Title: Slc35d3 Solute carrier family 35, member D3 in Rattus norvegicus

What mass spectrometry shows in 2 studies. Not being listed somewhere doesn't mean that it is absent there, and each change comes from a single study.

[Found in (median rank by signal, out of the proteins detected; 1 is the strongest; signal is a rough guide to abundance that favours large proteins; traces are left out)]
cultured neuronal cells — no. 2300 of 6300 (1 study)
INS-1E cells — no. 6300 of 10000 (1 study)

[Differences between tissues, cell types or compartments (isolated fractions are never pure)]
membrane fraction vs total lysate — Rattus norvegicus INS-1E cells — 1.8× higher (n=3)